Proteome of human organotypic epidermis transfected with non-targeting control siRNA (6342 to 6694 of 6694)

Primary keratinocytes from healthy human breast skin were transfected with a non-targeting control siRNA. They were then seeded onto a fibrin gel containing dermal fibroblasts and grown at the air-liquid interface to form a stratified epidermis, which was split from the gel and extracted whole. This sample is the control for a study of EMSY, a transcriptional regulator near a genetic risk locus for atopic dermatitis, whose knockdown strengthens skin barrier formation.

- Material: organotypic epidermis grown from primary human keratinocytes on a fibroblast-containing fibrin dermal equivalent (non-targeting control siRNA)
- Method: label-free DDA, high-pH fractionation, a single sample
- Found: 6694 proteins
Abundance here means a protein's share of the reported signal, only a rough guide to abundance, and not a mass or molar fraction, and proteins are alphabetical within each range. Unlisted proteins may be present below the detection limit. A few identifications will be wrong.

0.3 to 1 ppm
gene	accession	description
A0A088ACG1	A0A088ACG1	
ABCC3	O15438	ATP-binding cassette sub-family C member 3
ABLIM3	O94929	Actin-binding LIM protein 3
ACAD11	Q709F0	Acyl-CoA dehydrogenase family member 11
ACCS	Q96QU6	1-aminocyclopropane-1-carboxylate synthase-like protein 1
ACTBL2	Q562R1	Beta-actin-like protein 2
ADCK1	Q86TW2	AarF domain-containing protein kinase 1
AGFG2	O95081	Arf-GAP domain and FG repeat-containing protein 2
AGPAT4	Q9NRZ5	1-acyl-sn-glycerol-3-phosphate acyltransferase delta
AIRIM	Q9NX04	AFG2-interacting ribosome maturation factor
AMBRA1	A0A075B6T1	Activating molecule in BECN1-regulated autophagy protein 1
AMZ2	Q86W34	Archaemetzincin-2
ANGPTL4	Q9BY76	Angiopoietin-related protein 4
ANO9	A1A5B4	Anoctamin-9
ARHGAP21	Q5T5U3	Rho GTPase-activating protein 21
ARID4B	Q4LE39	AT-rich interactive domain-containing protein 4B
ARSD	P51689	Arylsulfatase D
ARV1	Q9H2C2	Protein ARV1
ASB9	Q96DX5	Ankyrin repeat and SOCS box protein 9
ATG101	Q9BSB4	Autophagy-related protein 101
ATG14	Q6ZNE5	Beclin 1-associated autophagy-related key regulator
ATPAF1	Q5TC12	ATP synthase mitochondrial F1 complex assembly factor 1
ATR	Q13535	Serine/threonine-protein kinase ATR
B4DL67	B4DL67	Ubiquitin-like modifier-activating enzyme 1
B4DN96	B4DN96	cDNA FLJ54474, highly similar to Ubiquitin carboxyl-terminal hydrolase 40
BANP	Q8N9N5	Protein BANP
BAP1	Q92560	Ubiquitin carboxyl-terminal hydrolase BAP1
BBS7	Q8IWZ6	BBSome complex member BBS7
BBS9	Q3SYG4	Protein PTHB1
BLTP1	Q2LD37	Bridge-like lipid transfer protein family member 1
BLTP3A	Q6BDS2	Bridge-like lipid transfer protein family member 3A
BRWD1	Q9NSI6	Bromodomain and WD repeat-containing protein 1
BTBD10	B7Z503	BTB/POZ domain-containing protein 10
BTBD2	Q9BX70	BTB/POZ domain-containing protein 2
C4BPA	P04003	C4b-binding protein alpha chain
C4orf33	Q8N1A6	UPF0462 protein C4orf33
C8orf33	Q9H7E9	UPF0488 protein C8orf33
CARNMT1	Q8N4J0	Carnosine N-methyltransferase
CCDC50	Q8IVM0	Coiled-coil domain-containing protein 50
CDC42BPA	Q5VT25	Serine/threonine-protein kinase MRCK alpha
CEP104	O60308	Centrosomal protein of 104 kDa
CERK	Q8TCT0	Ceramide kinase
CFAP298	P57076	Cilia- and flagella-associated protein 298
CHMP2A	O43633	Charged multivesicular body protein 2a
CHSY1	Q86X52	Chondroitin sulfate synthase 1
CLK3	P49761	Dual specificity protein kinase CLK3
CLOCK	O15516	Circadian locomoter output cycles protein kaput
COMMD6	Q7Z4G1	COMM domain-containing protein 6
CRACDL	Q6NV74	CRACD-like protein
CRTC1	Q6UUV9	CREB-regulated transcription coactivator 1
CSNK1G2	P78368	Casein kinase I isoform gamma-2
DENND1A	Q8TEH3	DENN domain-containing protein 1A
DENND1B	Q6P3S1	DENN domain-containing protein 1B
DEPDC5	O75140	GATOR1 complex protein DEPDC5
DOCK11	Q5JSL3	Dedicator of cytokinesis protein 11
DOCK4	Q8N1I0	Dedicator of cytokinesis protein 4
DTX2	Q86UW9	Probable E3 ubiquitin-protein ligase DTX2
DUS3L	Q96G46	tRNA-dihydrouridine(47) synthase [NAD(P)(+)]-like
DUSP16	Q8IVT8	Dual specificity protein phosphatase 16
EIF4EBP1	Q13541	Eukaryotic translation initiation factor 4E-binding protein 1
ELANE	P08246	Neutrophil elastase
ENTPD4	Q9Y227	Ectonucleoside triphosphate diphosphohydrolase 4
EPHB2	P29323	Ephrin type-B receptor 2
ESS2	Q96DF8	Splicing factor ESS-2 homolog
EXOSC6	Q5RKV6	Exosome complex component MTR3
EXTL3	O43909	Exostosin-like 3
FADS1	O60427	Acyl-CoA (8-3)-desaturase
FAM193A	P78312	Protein FAM193A
FAM43A	Q8N2R8	Protein FAM43A
FBN1	P35555	Fibrillin-1
FBXO11	Q86XK2	F-box only protein 11
FBXO4	Q9UKT5	F-box only protein 4
FGD6	Q6ZV73	FYVE, RhoGEF and PH domain-containing protein 6
FLVCR2	Q9UPI3	Choline/ethanolamine transporter FLVCR2
FNIP1	Q8TF40	Folliculin-interacting protein 1
FOXK1	P85037	Forkhead box protein K1
FRMPD1	Q5SYB0	FERM and PDZ domain-containing protein 1
FUCA2	Q9BTY2	Plasma alpha-L-fucosidase
FUNDC2	Q9BWH2	FUN14 domain-containing protein 2
FUT11	Q495W5	GDP-fucose protein O-fucosyltransferase 4
GALC	P54803	Galactocerebrosidase
GARRE1	O15063	Granule associated Rac and RHOG effector protein 1
GATAD2B	Q8WXI9	Transcriptional repressor p66-beta
GCNT4	Q9P109	Beta-1,3-galactosyl-O-glycosyl-glycoprotein beta-1,6-N-acetylglucosaminyltransferase 4
GGT7	Q9UJ14	Glutathione hydrolase 7
GHDC	Q8N2G8	GH3 domain-containing protein
GLCCI1	Q86VQ1	Glucocorticoid-induced transcript 1 protein
GPBP1L1	Q9HC44	Vasculin-like protein 1
GPR108	Q9NPR9	Protein GPR108
GPR87	Q9BY21	G-protein coupled receptor 87
GPS2	Q13227	G protein pathway suppressor 2
GRHL3	Q8TE85	Grainyhead-like protein 3 homolog
HAUS4	Q9H6D7	HAUS augmin-like complex subunit 4
HAUS5	O94927	HAUS augmin-like complex subunit 5
HAUS8	Q9BT25	HAUS augmin-like complex subunit 8
Hcfc2	Q9D968	Host cell factor 2
HMGXB4	Q9UGU5	HMG domain-containing protein 4
HOMEZ	Q8IX15	Homeobox and leucine zipper protein Homez
HPS4	Q9NQG7	BLOC-3 complex member HPS4
ICE2	Q659A1	Little elongation complex subunit 2
IL1A	P01583	Interleukin-1 alpha
INO80C	Q6PI98	INO80 complex subunit C
ITSN1	Q15811	Intersectin-1
JARID2	Q92833	Protein Jumonji
KANK4	Q5T7N3	KN motif and ankyrin repeat domain-containing protein 4
KAT6A	Q92794	Histone acetyltransferase KAT6A
KBTBD7	Q8WVZ9	Kelch repeat and BTB domain-containing protein 7
KIAA1191	Q96A73	Putative monooxygenase p33MONOX
KLHDC10	Q6PID8	Kelch domain-containing protein 10
KLHDC2	Q9Y2U9	Kelch domain-containing protein 2
KLHL22	Q53GT1	Kelch-like protein 22
KLHL26	Q53HC5	Kelch-like protein 26
KLHL5	Q96PQ7	Kelch-like protein 5
L1RE1	Q86UW0	LINE-1 retrotransposable element ORF1 protein
LARGE2	Q8N3Y3	Xylosyl- and glucuronyltransferase LARGE2
LARP6	Q9BRS8	La-related protein 6
LIN9	Q5TKA1	Protein lin-9 homolog
LPIN2	Q92539	Phosphatidate phosphatase LPIN2
LRRC32	Q14392	Transforming growth factor beta activator LRRC32
LYRM1	O43325	LYR motif-containing protein 1
LYRM4	Q9HD34	LYR motif-containing protein 4
MAP1B	P46821	Microtubule-associated protein 1B
MAP3K11	Q16584	Mitogen-activated protein kinase kinase kinase 11
MBP	E9PMR5	Myelin basic protein
MED20	Q9H944	Mediator of RNA polymerase II transcription subunit 20
METTL25	Q8N6Q8	Probable methyltransferase-like protein 25
MME	P08473	Neprilysin
MORF4L1	H0YLJ3	Mortality factor 4-like protein 1
MRM3	Q9HC36	rRNA methyltransferase 3, mitochondrial
MRS2	Q9HD23	Magnesium transporter MRS2 homolog, mitochondrial
MST1L/MST1	Q2TV78	Putative macrophage stimulating 1-like protein
MTO1	Q9Y2Z2	5-taurinomethyluridine-[tRNA] synthase subunit MTO1, mitochondrial
myh11a	B3DFS9	
NAA80	Q93015	N-alpha-acetyltransferase 80
NAF1	Q96HR8	H/ACA ribonucleoprotein complex non-core subunit NAF1
NAV2	Q8IVL1	Neuron navigator 2
NCS1	P62166	Neuronal calcium sensor 1
NDUFA7	O95182	NADH dehydrogenase [ubiquinone] 1 alpha subcomplex subunit 7
NFASC	O94856	Neurofascin
NKPD1	Q17RQ9	NTPase KAP family P-loop domain-containing protein 1
NNMT	P40261	Nicotinamide N-methyltransferase
NPL	Q9BXD5	N-acetylneuraminate lyase
NR2C1	P13056	Nuclear receptor subfamily 2 group C member 1
NR2F6	P10588	Nuclear receptor subfamily 2 group F member 6
NRIP1	P48552	Nuclear receptor-interacting protein 1
NUP210	Q8TEM1	Nuclear pore membrane glycoprotein 210
NUS1	Q96E22	Dehydrodolichyl diphosphate synthase complex subunit NUS1
OSBPL6	Q9BZF3	Oxysterol-binding protein-related protein 6
OVOL1	O14753	Putative transcription factor Ovo-like 1
PARP16	Q8N5Y8	Protein mono-ADP-ribosyltransferase PARP16
PAXIP1	Q6ZW49	PAX-interacting protein 1
PCDHGC3	Q5DRA4	Protocadherin gamma-C3
PDRG1	Q9NUG6	p53 and DNA damage-regulated protein 1
PHF10	Q8WUB8	PHD finger protein 10
PIAS1	Q1XBU8	E3 SUMO-protein ligase PIAS1
PKNOX1	P55347	Homeobox protein PKNOX1
PLA2G6	O60733	85/88 kDa calcium-independent phospholipase A2
PLEKHH3	Q7Z736	Pleckstrin homology domain-containing family H member 3
PMF1	Q6P1K2	Polyamine-modulated factor 1
POLE3	Q9NRF9	DNA polymerase epsilon subunit 3
POLR1E	Q9GZS1	DNA-directed RNA polymerase I subunit RPA49
POLR3K	Q9Y2Y1	DNA-directed RNA polymerase III subunit RPC10
POMT1	Q9Y6A1	Protein O-mannosyl-transferase 1
PPIL4	Q8WUA2	Peptidyl-prolyl cis-trans isomerase-like 4
PRKCH	P24723	Protein kinase C eta type
PRKG2	Q13237	cGMP-dependent protein kinase 2
PSIP1	O75475	PC4 and SFRS1-interacting protein
PTPN21	Q16825	Tyrosine-protein phosphatase non-receptor type 21
PUSL1	Q8N0Z8	tRNA pseudouridine synthase-like 1
PXMP2	Q9NR77	Peroxisomal membrane protein 2
PYGM	P00489	Glycogen phosphorylase, muscle form
R3HDM1	Q15032	R3H domain-containing protein 1
RAD1	O60671	Cell cycle checkpoint protein RAD1
RALGDS	Q12967	Ral guanine nucleotide dissociation stimulator
RBM42	Q9BTD8	RNA-binding protein 42
RBMS2	Q15434	RNA-binding motif, single-stranded-interacting protein 2
RBPJ	Q06330	Recombining binding protein suppressor of hairless
REXO4	Q9GZR2	RNA exonuclease 4
RIN1	Q13671	Ras and Rab interactor 1
RNF7	Q9UBF6	RING-box protein 2
RNGTT	O60942	mRNA-capping enzyme
RPP21	Q9H633	Ribonuclease P protein subunit p21
RRN3	Q9NYV6	RNA polymerase I-specific transcription initiation factor RRN3
SBNO1	A3KN83	Protein strawberry notch homolog 1
SCNN1A	P37088	Epithelial sodium channel subunit alpha
SCNN1D	P51172	Epithelial sodium channel subunit delta
SDCCAG8	Q86SQ7	Serologically defined colon cancer antigen 8
SDHAF2	Q9NX18	Succinate dehydrogenase assembly factor 2, mitochondrial
SDK2	Q58EX2	Protein sidekick-2
SEMA4C	Q9C0C4	Semaphorin-4C
SFSWAP	Q12872	Splicing factor, suppressor of white-apricot homolog
SH3TC2	Q8TF17	SH3 domain and tetratricopeptide repeat-containing protein 2
SHPRH	Q149N8	E3 ubiquitin-protein ligase SHPRH
SIDT1	Q9NXL6	SID1 transmembrane family member 1
SLC12A8	A0AV02	Solute carrier family 12 member 8
SLC25A25	Q6KCM7	Mitochondrial adenyl nucleotide antiporter SLC25A25
SLC4A1AP	Q9BWU0	Kanadaptin
SLC67A1	Q96BI1	Solute carrier family 67 member A1
SLC8B1	Q6J4K2	Mitochondrial sodium/calcium exchanger protein
SMARCAL1	Q9NZC9	SWI/SNF-related matrix-associated actin-dependent regulator of chromatin subfamily A-like protein 1
SMC4	Q9NTJ3	Structural maintenance of chromosomes protein 4
SMC5	Q8IY18	Structural maintenance of chromosomes protein 5
SMOX	Q9NWM0	Spermine oxidase
SMYD2	Q9NRG4	N-lysine methyltransferase SMYD2
SOCS6	O14544	Suppressor of cytokine signaling 6
SPATA18	Q95K37	Mitochondria-eating protein
SSH2	Q76I76	Protein phosphatase Slingshot homolog 2
SUPT20H	Q8NEM7	Transcription factor SPT20 homolog
TADA1	Q96BN2	Transcriptional adapter 1
TARBP2	Q15633	RISC-loading complex subunit TARBP2
TBC1D14	Q9P2M4	TBC1 domain family member 14
TC2N	Q8N9U0	Tandem C2 domains nuclear protein
TGM3	Q08188	Protein-glutamine gamma-glutamyltransferase E
TGS1	Q96RS0	Trimethylguanosine synthase
Timp3	P39876	Metalloproteinase inhibitor 3
TMEM141	Q96I45	Transmembrane protein 141
TMEM187	Q14656	Transmembrane protein 187
TMEM38B	Q9NVV0	Trimeric intracellular cation channel type B
TMEM53	Q6P2H8	Transmembrane protein 53
TNIP2	Q8NFZ5	TNFAIP3-interacting protein 2
TPRN	Q4KMQ1	Taperin
TRAFD1	O14545	TRAF-type zinc finger domain-containing protein 1
TRMT2B	Q96GJ1	tRNA (uracil-5-)-methyltransferase homolog B
TSEN54	Q7Z6J9	tRNA-splicing endonuclease subunit Sen54
TTC5	Q8N0Z6	Tetratricopeptide repeat protein 5
UBN1	Q9NPG3	Ubinuclein-1
UBXN8	O00124	UBX domain-containing protein 8
UGGT2	Q9NYU1	UDP-glucose:glycoprotein glucosyltransferase 2
UTP11	Q9Y3A2	Probable U3 small nucleolar RNA-associated protein 11
VGLL4	Q14135	Transcription cofactor vestigial-like protein 4
WDR41	Q9HAD4	WD repeat-containing protein 41
WHR1	P49842	Winged helix repair factor 1
WNT5B	Q9H1J7	Protein Wnt-5b
YEATS4	O95619	YEATS domain-containing protein 4
YIPF2	Q9BWQ6	Protein YIPF2
YJU2	Q9BW85	Splicing factor YJU2
YPEL2	Q96QA6	Protein yippee-like 2
ZBTB21	Q9ULJ3	Zinc finger and BTB domain-containing protein 21
Zbtb33	Q8BN78	Transcriptional regulator Kaiso
Zfand5	O88878	AN1-type zinc finger protein 5
ZHX3	Q9H4I2	Zinc fingers and homeoboxes protein 3
ZNF740	Q8NDX6	Zinc finger protein 740

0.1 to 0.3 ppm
gene	protein id	protein name
ABI2	Q9NYB9	Abl interactor 2
AKAP11	Q9UKA4	A-kinase anchor protein 11
ALKBH7	Q9BT30	Alpha-ketoglutarate-dependent dioxygenase alkB homolog 7, mitochondrial
ARB2A	Q8WUF8	Cotranscriptional regulator ARB2A
ARHGAP24	Q8N264	Rho GTPase-activating protein 24
ATOSB	Q7L5A3	Atos homolog protein B
ATP10B	O94823	Phospholipid-transporting ATPase VB
B7Z532	B7Z532	60 kDa heat shock protein, mitochondrial
BARX2	Q9UMQ3	Homeobox protein BarH-like 2
BPGM	P07738	Bisphosphoglycerate mutase
C2CD4C	Q8TF44	C2 calcium-dependent domain-containing protein 4C
CAMKK1	Q8N5S9	Calcium/calmodulin-dependent protein kinase kinase 1
CASKIN2	Q8WXE0	Caskin-2
CEP131	Q9UPN4	Centrosomal protein of 131 kDa
CHMP2B	Q9UQN3	Charged multivesicular body protein 2b
CIP2A	Q8TCG1	Protein CIP2A
CNOT4	O95628	CCR4-NOT transcription complex subunit 4
D2HGDH	Q8N465	D-2-hydroxyglutarate dehydrogenase, mitochondrial
DENND4B	O75064	DENN domain-containing protein 4B
DHX40	Q8IX18	Probable ATP-dependent RNA helicase DHX40
DIS3L	Q8TF46	DIS3-like exonuclease 1
DMXL2	Q8TDJ6	DmX-like protein 2
ECE1	P42892	Endothelin-converting enzyme 1
ELOVL4	Q9GZR5	Very long chain fatty acid elongase 4
EMB	Q6PCB8	Embigin
ENDOV	Q8N8Q3	Endonuclease V
FAM169A	Q9Y6X4	Soluble lamin-associated protein of 75 kDa
FBXO46	Q6PJ61	F-box only protein 46
FLNC	Q14315	Filamin-C
FLYWCH2	Q96CP2	FLYWCH family member 2
G4VKB8	G4VKB8	
GALNT12	Q8IXK2	Polypeptide N-acetylgalactosaminyltransferase 12
GEMIN2	O14893	Gem-associated protein 2
GLB1L2	Q8IW92	Beta-galactosidase-1-like protein 2
GPR39	O43194	G-protein coupled receptor 39
GTF2E2	P29084	Transcription initiation factor IIE subunit beta
HID1	Q8IV36	Protein HID1
IFT172	Q9UG01	Intraflagellar transport protein 172 homolog
IMPACT	Q9P2X3	Protein IMPACT
ITFG2	A0A0S2Z5L6	Integrin-alpha FG-GAP repeat-containing protein 2
JMY	Q8N9B5	Junction-mediating and -regulatory protein
KHDC4	Q7Z7F0	KH homology domain-containing protein 4
KLF4	F2VTX5	Kruppel-like factor 4 short isoform
KPTN	Q9Y664	KICSTOR complex protein kaptin
LRAT	O95237	Lecithin retinol acyltransferase
LRIG1	Q96JA1	Leucine-rich repeats and immunoglobulin-like domains protein 1
LZTS2	Q9BRK4	Leucine zipper putative tumor suppressor 2
MARCHF7	Q9H992	E3 ubiquitin-protein ligase MARCHF7
MED13L	Q71F56	Mediator of RNA polymerase II transcription subunit 13-like
MED6	O75586	Mediator of RNA polymerase II transcription subunit 6
MFHAS1	Q9Y4C4	Malignant fibrous histiocytoma-amplified sequence 1
MIGA1	Q8NAN2	Mitoguardin 1
MLXIP	Q9HAP2	MLX-interacting protein
N4BP3	O15049	NEDD4-binding protein 3
NR1H2	P55055	Oxysterols receptor LXR-beta
NRDE2	Q9H7Z3	Nuclear exosome regulator NRDE2
NUDT22	Q9BRQ3	Uridine diphosphate glucose pyrophosphatase NUDT22
NUP42	O15504	Nucleoporin NUP42
PALM2AKAP2	Q9Y2D5	PALM2-AKAP2 fusion protein
PEX12	O00623	Peroxisome assembly protein 12
POGLUT2	Q6UW63	Protein O-glucosyltransferase 2
PPARD	Q03181	Peroxisome proliferator-activated receptor delta
PRMT9	Q6P2P2	Protein arginine N-methyltransferase 9
R3HDM4	Q96D70	R3H domain-containing protein 4
RASA4	O43374	Ras GTPase-activating protein 4
RLF	Q13129	Zinc finger protein Rlf
RNF135	Q8IUD6	E3 ubiquitin-protein ligase RNF135
RNF41	Q9H4P4	E3 ubiquitin-protein ligase NRDP1
RPP14	O95059	Ribonuclease P protein subunit p14
S1PR5	Q9H228	Sphingosine 1-phosphate receptor 5
SAMD8	Q96LT4	Sphingomyelin synthase-related protein 1
SAP30	O75446	Histone deacetylase complex subunit SAP30
SETD2	Q9BYW2	Histone-lysine N-methyltransferase SETD2
SGSM3	Q96HU1	Small G protein signaling modulator 3
SIK1	P57059	Serine/threonine-protein kinase SIK1
SIRPA/SIRPB1	P78324	Tyrosine-protein phosphatase non-receptor type substrate 1
SLC25A43	Q8WUT9	Solute carrier family 25 member 43
SLC41A1	Q8IVJ1	Solute carrier family 41 member 1
SLC4A2	P04920	Anion exchange protein 2
SMYD4	Q8IYR2	Protein-lysine N-methyltransferase SMYD4
SPHK2	Q9NRA0	Sphingosine kinase 2
SRFBP1	Q8NEF9	Serum response factor-binding protein 1
TAF5L	O75529	TAF5-like RNA polymerase II p300/CBP-associated factor-associated factor 65 kDa subunit 5L
TASOR2	Q5VWN6	Protein TASOR 2
TBC1D12	O60347	TBC1 domain family member 12
TBPL1	P62380	TATA box-binding protein-like 1
TESK2	Q96S53	Dual specificity testis-specific protein kinase 2
TMEM41B	Q5BJD5	Transmembrane protein 41B
TP53BP2	Q13625	Apoptosis-stimulating of p53 protein 2
TRIM24	O15164	Transcription intermediary factor 1-alpha
TRIT1	Q9H3H1	tRNA dimethylallyltransferase
TUT4	Q5TAX3	Terminal uridylyltransferase 4
TXNDC11	Q6PKC3	Thioredoxin domain-containing protein 11
WASHC2A	Q641Q2	WASH complex subunit 2A
WDTC1	Q8N5D0	WD and tetratricopeptide repeats protein 1
XPC	Q01831	DNA repair protein complementing XP-C cells
ZMYM3	Q14202	Zinc finger MYM-type protein 3
ZNF451	Q9Y4E5	E3 SUMO-protein ligase ZNF451
ZNF701	Q9NV72	Zinc finger protein 701
ZNF761/ZNF525/ZNF813/…	Q86XN6	Zinc finger protein 761
ZWILCH	Q9H900	Protein zwilch homolog

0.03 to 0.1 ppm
gene	accession	description
CHCHD7	Q9BUK0	Coiled-coil-helix-coiled-coil-helix domain-containing protein 7
FKBP14	Q9NWM8	Peptidyl-prolyl cis-trans isomerase FKBP14
H2AFV	C9J0D1	Histone H2A
KLHL8	Q9P2G9	Kelch-like protein 8
NCAPG	Q9BPX3	Condensin complex subunit 3
PIK3R2	O00459	Phosphatidylinositol 3-kinase regulatory subunit beta
RHPN2/RHPN2P1	Q8IUC4	Rhophilin-2
TAPT1	Q6NXT6	Transmembrane anterior posterior transformation protein 1 homolog
ZNF12	P17014	Zinc finger protein 12
ZNF841	Q6ZN19	Zinc finger protein 841